**ZFN1 – Zinc finger CCCH domain-containing protein 33 in Arabidopsis thaliana**

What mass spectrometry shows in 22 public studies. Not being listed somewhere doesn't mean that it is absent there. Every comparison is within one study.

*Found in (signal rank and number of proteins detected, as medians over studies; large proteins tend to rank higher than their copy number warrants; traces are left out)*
- leaf  #1200 of 3000 (3 studies, 950 to 2300)
- seedling  #2700 of 6100 (4 studies, 2200 to 3400)
- rosette  #2200 of 3600 (2 studies, 980 to 3300)
- shoot  #2600 of 5200 (4 studies, 2000 to 3600)
- whole plant  #2600 of 4600 (3 studies, 2600 to 3800)
- seed  #5100 of 7800 (1 study)

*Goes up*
- light-grown vs dark-grown — Arabidopsis thaliana cell suspension cultures — 2.3× (n=4)
- nitrogen starvation vs control with nitrogen, in atg5 knockout — Arabidopsis thaliana plants — 1.6× (n=4)

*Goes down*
- pNHP1 line vs wild type — leaves of 28-day-old Arabidopsis thaliana plants — 1.8× (n=3)
- pNHP2 line vs wild type — leaves of 28-day-old Arabidopsis thaliana plants — 1.8× (n=3)

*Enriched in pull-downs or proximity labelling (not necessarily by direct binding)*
- UV crosslinked vs non-crosslinked oligo(dT) capture — oligo(dT) RNA interactome capture pull-downs from leaves of mature Arabidopsis thaliana Col-0 plants — 91× (n=4)
- M1-linked tetraubiquitin pull-down vs monoubiquitin — pull-downs from leaves of four-week-old Arabidopsis thaliana plants 24 h after spraying with 0.5 mM salicylic acid — quantified only in M1 chains (n=3)
- pri-miR159a stem-loop RNA pull-down vs empty beads — streptavidin bead pull-downs of nucleoplasmic extracts from aerial parts of 14-day-old Arabidopsis thaliana Col-0 plants — quantified only in MIR159a stem-loop (n=4)